Title: Ccar2, Cell cycle and apoptosis regulator protein 2, Mus musculus (entries 1 to 209 of 419)

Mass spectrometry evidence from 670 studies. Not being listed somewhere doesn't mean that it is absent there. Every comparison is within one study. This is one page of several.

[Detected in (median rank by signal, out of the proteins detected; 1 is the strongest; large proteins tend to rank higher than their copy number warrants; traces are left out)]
  spinal cord stem cell cultures	no. 190 of 4900 (1 study)
  embryo head	no. 280 of 7400 (1 study)
  cortical neurons (Mus musculus with West Nile virus)	no. 280 of 4800 (1 study)
  colon epithelium (Mus musculus with Citrobacter rodentium)	no. 360 of 6300 (1 study)
  neocortex	no. 340 of 5100 (1 study)
  preMegE bone marrow progenitors	no. 310 of 4200 (1 study)
  forebrain excitatory neurons	no. 340 of 4700 (1 study)
  naive CD4+ T cells	no. 310 of 3500 (4 studies, 240 to 680)
  B cells	no. 420 of 6000 (3 studies, 240 to 540)
  round spermatids	no. 430 of 6100 (2 studies, 240 to 610)
  lung adenocarcinoma cells	no. 440 of 5500 (1 study)
  lymph node T cells	no. 490 of 7000 (1 study)
  forebrain	no. 520 of 7600 (1 study)
  spleen B cells	no. 480 of 5900 (2 studies, 440 to 520)
  neural retina	no. 490 of 6200 (2 studies, 480 to 500)
  ML-1 cells	no. 530 of 7000 (1 study)
  anterior presomitic mesoderm	no. 560 of 7500 (1 study)
  posterior presomitic mesoderm	no. 570 of 7400 (1 study)
  somites	no. 590 of 7500 (1 study)
  blood basophils	no. 440 of 3700 (1 study)
  inhibitory forebrain neurons	no. 440 of 3800 (1 study)
  preCFU-E bone marrow progenitors	no. 480 of 4400 (1 study)
  B16-F10 cells	no. 630 of 7400 (1 study)
  blood progenitor cells	no. 680 of 8300 (1 study)
  spinal cord neural stem cells	no. 580 of 5400 (1 study)
  dentate gyrus granule cell layer	no. 500 of 3700 (1 study)
  naive CD8+ T cells	no. 560 of 4700 (2 studies, 500 to 620)
  Th2 cells	no. 700 of 7200 (2 studies, 590 to 810)
  CD4+ T cells	no. 650 of 6100 (9 studies, middle half 560 to 1000)
  alveolar type 2 cells	no. 520 of 3700 (1 study)
  T cells	no. 610 of 5100 (4 studies, 330 to 1300)
  LLC cells	no. 640 of 5500 (1 study)
  embryonic cerebral cortex	no. 690 of 6200 (2 studies, 510 to 870)
  activated B cells	no. 780 of 7800 (2 studies, 710 to 840)
  head	no. 670 of 5800 (1 study)
  liver endothelial cells	no. 590 of 4100 (1 study)
  marginal zone B cells	no. 640 of 4900 (1 study)
  splenic marginal zone B cells	no. 650 of 4900 (1 study)
  bone marrow pro/pre-B cells	no. 600 of 4200 (1 study)
  retinal progenitor cells	no. 640 of 4700 (1 study)
  thymus	no. 840 of 7800 (3 studies, 640 to 1600)
  neural stem cells	no. 610 of 4000 (3 studies, 510 to 1800)
  testis	no. 720 of 5500 (8 studies, middle half 610 to 870)
  NSC-34 cells	no. 780 of 6300 (1 study)
  liver sinusoidal endothelial cells	no. 790 of 6500 (1 study)
  Hoxb8-FL cells	no. 500 of 2600 (1 study)
  neuroblastoma tumor	no. 910 of 8200 (2 studies, 830 to 990)
  retina	no. 560 of 3100 (15 studies, middle half 480 to 740)
  KP-1 cells	no. 610 of 3600 (1 study)
  activated CD4+ T cells	no. 700 of 4600 (2 studies, 560 to 850)
  glomerular endothelial cells	no. 660 of 4000 (1 study)
  muscle stem cells	no. 800 of 5900 (2 studies, 670 to 940)
  cortical cultures (Mus musculus with Human alphaherpesvirus 1)	no. 680 of 4100 (1 study)
  ovary	no. 890 of 6900 (2 studies, 860 to 910)
  glomeruli	no. 1100 of 9700 (1 study)
  spleen T cells	no. 630 of 3300 (1 study)
  colon epithelial cells	no. 770 of 4700 (5 studies, 380 to 2600)
  Th17 cells	no. 770 of 4600 (2 studies, 550 to 980)
  pancreatic epithelial cells	no. 830 of 5400 (1 study)
  olfactory bulb	no. 690 of 3600 (3 studies, 640 to 1100)
  peritoneal mast cells	no. 780 of 4700 (1 study)
  MH22a cells	no. 910 of 6300 (1 study)
  midbrain	no. 820 of 5100 (1 study)
  tail tendon	no. 560 of 2300 (1 study)
  hematopoietic stem cells	no. 460 of 1500 (3 studies, 310 to 610)
  neural progenitor cells	no. 580 of 2400 (3 studies, 580 to 1200)
  spermatogonia	no. 930 of 5900 (2 studies, 890 to 960)
  thalamus	no. 1100 of 8800 (1 study)
  lineage-negative bone marrow cells	no. 770 of 4000 (1 study)
  AML cells	no. 920 of 5600 (1 study)
  splenic CD4+ T cells	no. 510 of 1700 (1 study)
  spermatocytes	no. 1000 of 7000 (1 study)
  cytotoxic T cells	no. 1000 of 6600 (5 studies, 760 to 1100)
  bone marrow inflammatory monocytes	no. 1000 of 6700 (1 study)
  cardiac outflow tract	no. 990 of 6200 (1 study)
  induced regulatory T cells	no. 770 of 3800 (1 study)
  B16 cells	no. 970 of 5600 (1 study)
  leukemia stem cells	no. 1000 of 6100 (2 studies, 750 to 1300)
  blood myeloid cells	no. 1000 of 6000 (1 study)
  T-cell blasts	no. 860 of 4100 (1 study)
  cortical cultures	no. 690 of 2700 (2 studies)
  lung fibroblasts	no. 1100 of 7100 (1 study)
  fibroblasts	no. 1100 of 6400 (2 studies, 980 to 1200)
  astrocytes	no. 1100 of 6800 (2 studies, 910 to 1300)
  hepatoma cells	no. 1300 of 8600 (1 study)
  mesangial cells	no. 810 of 3500 (1 study)
  cortical neurons	no. 950 of 4900 (9 studies, middle half 730 to 1100)
  lung tumor	no. 970 of 5000 (2 studies, 380 to 1600)
  proximal colon	no. 1100 of 5900 (1 study)
  mIMCD-3 cells	no. 1000 of 5100 (2 studies, 860 to 1200)
  cortical astrocytes	no. 1200 of 6500 (1 study)
  prefrontal cortex	no. 1100 of 5600 (4 studies, 1000 to 1500)
  CD8+ T cells	no. 1200 of 6500 (15 studies, middle half 930 to 1500)
  distal colon	no. 1100 of 6000 (1 study)
  type II pneumocytes	no. 590 of 1600 (1 study)
  cortical projection neurons	no. 560 of 1400 (1 study)
  Ba/F3 cells	no. 1000 of 4900 (3 studies, 910 to 1400)
  skin fibroblasts	no. 1100 of 5400 (1 study)
  colon crypt stem cells	no. 600 of 1600 (1 study)
  activated splenocytes	no. 1100 of 5000 (1 study)
  γδT17 cells	no. 1200 of 6100 (1 study)
  spleen	no. 1200 of 6600 (11 studies, middle half 880 to 1500)
  dendritic cells	no. 360 of 560 (1 study)
  peritoneal exudate cells	no. 1100 of 4700 (1 study)
  Neuro-2a cells	no. 1300 of 6900 (3 studies, 790 to 1500)
  ileum	no. 1200 of 6100 (1 study)
  activated T cells	no. 730 of 2300 (1 study)
  cone photoreceptors	no. 520 of 1100 (1 study)
  microglia	no. 1200 of 6100 (8 studies, middle half 1200 to 1500)
  bone marrow neutrophils	no. 1000 of 4000 (3 studies, 720 to 1100)
  pancreatic islets	no. 1200 of 5900 (5 studies, 1100 to 1600)
  sublingual gland	no. 1000 of 3900 (1 study)
  KPK cells	no. 980 of 3700 (1 study)
  primary neurons	no. 1600 of 9200 (1 study)
  colon absorptive progenitor cells	no. 670 of 1600 (1 study)
  natural killer cells	no. 1100 of 4600 (2 studies, 500 to 1700)
  rod photoreceptors	no. 540 of 1100 (1 study)
  pre-B cells	no. 900 of 3000 (2 studies, 730 to 1100)
  cerebellum	no. 1000 of 3500 (12 studies, middle half 860 to 1200)
  intestinal organoids	no. 1100 of 4600 (3 studies, 960 to 1400)
  embryo	no. 1300 of 5700 (1 study)
  Hoxb8 progenitor cells	no. 1200 of 4800 (1 study)
  hippocampal CA pyramidal cell layer	no. 1000 of 3800 (1 study)
  N9 microglia	no. 1400 of 6300 (1 study)
  lung neutrophils	no. 1100 of 4000 (2 studies, 1000 to 1200)
  dentate gyrus	no. 1100 of 3800 (2 studies, 640 to 1500)
  LSK hematopoietic stem and progenitor cells	no. 680 of 1500 (1 study)
  cortical GFP-negative cells	no. 1100 of 3900 (2 studies)
  RAW264.7 cells	no. 1200 of 5100 (4 studies, 960 to 1400)
  hepatocytes	no. 1400 of 6600 (3 studies, 740 to 1700)
  muscle satellite cells	no. 920 of 2700 (1 study)
  CGR8 cells	no. 1400 of 6000 (1 study)
  hematopoietic progenitor cells	no. 1500 of 6600 (1 study)
  primary myoblasts	no. 1300 of 5000 (2 studies, 690 to 1900)
  submandibular gland	no. 1100 of 3900 (1 study)
  kidney glomerulus	no. 1700 of 8800 (1 study)
  triceps brachii muscle	no. 820 of 2000 (1 study)
  hippocampal neurons	no. 1600 of 7300 (2 studies, 1500 to 1700)
  mast cells	no. 1500 of 6600 (1 study)
  intestinal epithelial cells	no. 1600 of 7300 (1 study)
  forepaw	no. 1100 of 3500 (1 study)
  gastruloids	no. 1300 of 5000 (1 study)
  IMG microglial cells	no. 1700 of 7700 (2 studies, 1600 to 1700)
  fetal liver HSPCs	no. 1200 of 3800 (1 study)
  podocytes	no. 1400 of 5500 (2 studies, 1100 to 1700)
  cecum	no. 1200 of 4200 (1 study)
  colon enterocytes	no. 740 of 1500 (1 study)
  MIN6 cells	no. 1400 of 5600 (2 studies, 1300 to 1500)
  colon secretory progenitor cells	no. 650 of 1100 (1 study)
  frontal cortex	no. 1400 of 5400 (2 studies, 1300 to 1600)
  colon tuft cells	no. 560 of 830 (1 study)
  striatum	no. 1400 of 5400 (8 studies, middle half 1000 to 1800)
  back skin	no. 1200 of 3600 (1 study)
  diaphragm	no. 1600 of 6100 (1 study)
  bone marrow monocytes	no. 1300 of 4100 (1 study)
  brain endothelial cells	no. 1300 of 4300 (5 studies, 860 to 2000)
  kidney medullary cells	no. 1300 of 4200 (1 study)
  gastric epithelial cells	no. 1400 of 4400 (1 study)
  colonic mucus	no. 800 of 1500 (1 study)
  Paneth cells (Mus musculus with Salmonella enterica)	no. 1400 of 4600 (1 study)
  cerebral cortex	no. 1400 of 4500 (15 studies, middle half 1100 to 1800)
  nucleus accumbens	no. 1500 of 5400 (1 study)
  osteoclasts	no. 1200 of 3400 (1 study)
  AML12 cells	no. 1300 of 4100 (3 studies, 540 to 1900)
  reprogrammed hepatocytes	no. 1300 of 3800 (1 study)
  Paneth cells	no. 1400 of 4600 (1 study)
  immortalized macrophages	no. 1200 of 3400 (2 studies, 920 to 1600)
  GT1-7 cells	no. 1300 of 3700 (1 study)
  tenocytes	no. 1700 of 6200 (1 study)
  iKras PDAC cells	no. 1500 of 5100 (1 study)
  stomach	no. 1900 of 7700 (3 studies, 1900 to 2100)
  preosteoclasts	no. 1600 of 5600 (1 study)
  C2C12 cells	no. 1700 of 6100 (2 studies, 1600 to 1800)
  glomerulus	no. 1400 of 4200 (5 studies, 1200 to 1900)
  brain	no. 1600 of 5000 (42 studies, middle half 1000 to 1800)
  cochlea	no. 790 of 1300 (1 study)
  lung	no. 1700 of 5800 (17 studies, middle half 1400 to 1900)
  jejunum	no. 1600 of 5400 (3 studies, 1400 to 2200)
  MutuDC cells	no. 1800 of 6400 (1 study)
  lens	no. 1200 of 3100 (2 studies, 1200 to 1300)
  peritoneal macrophages	no. 1900 of 6800 (1 study)
  colon (Mus musculus with Citrobacter rodentium)	no. 1600 of 4700 (1 study)
  muscle	no. 1300 of 3500 (1 study)
  RAW264.7 cells (Mus musculus with Streptococcus suis)	no. 1200 of 2800 (1 study)
  pluripotent stem cells	no. 1900 of 7000 (1 study)
  immortalized bone marrow-derived macrophages	no. 1600 of 4800 (4 studies, 960 to 2200)
  BV-2 cells	no. 1800 of 6200 (3 studies, 1100 to 2700)
  spinal cord macrophages	no. 2100 of 8400 (1 study)
  bone marrow-derived macrophages	no. 1700 of 5600 (10 studies, middle half 1100 to 2000)
  forearm bone	no. 1900 of 6400 (1 study)
  embryonic fibroblasts	no. 1700 of 5300 (24 studies, middle half 1500 to 2000)
  cortical thymic epithelial cells	no. 1300 of 2900 (1 study)
  dorsal root ganglion	no. 2100 of 7900 (3 studies, 850 to 2200)
  large intestine	no. 2000 of 7300 (1 study)
  MEF cells	no. 1700 of 5100 (1 study)
  intestine	no. 2100 of 7600 (3 studies, 1400 to 2500)
  BMA3.1A7 cells	no. 1800 of 5500 (1 study)
  hippocampus	no. 1600 of 4400 (36 studies, middle half 1200 to 1800)
  femur	no. 1900 of 6200 (1 study)
  E0771 cells	no. 1800 of 6000 (1 study)
  macrophages	no. 1800 of 5500 (2 studies, 1300 to 2200)
  splenic red pulp macrophages	no. 1900 of 6400 (1 study)
  bEnd.3 cells	no. 1800 of 5300 (2 studies, 1600 to 1900)
  hypothalamus	no. 1900 of 6200 (6 studies, 1400 to 2600)
  dorsal root ganglion macrophages	no. 1100 of 1900 (1 study)
  colon	no. 1400 of 3400 (11 studies, middle half 1400 to 1700)
  TtT/GF cells	no. 1100 of 2000 (1 study)
  bone marrow	no. 1700 of 4400 (4 studies, 910 to 2100)
  cancer-associated fibroblasts	no. 1900 of 5500 (1 study)